CTHT_0037170, pyridoxal 5'-phosphate synthase (glutamine hydrolyzing), Chaetomium thermophilum

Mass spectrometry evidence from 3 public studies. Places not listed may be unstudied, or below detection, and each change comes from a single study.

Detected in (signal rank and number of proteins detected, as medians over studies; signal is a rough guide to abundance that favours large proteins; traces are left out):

- mycelium [rank 110 of 3700 (1 study)]
- cultured cells [rank 240 of 5000 (1 study)]

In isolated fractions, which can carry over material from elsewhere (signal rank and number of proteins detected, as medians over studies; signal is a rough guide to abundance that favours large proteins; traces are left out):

- cultured cells, high-molecular-weight SEC fractions [rank 98 of 3000 (1 study)]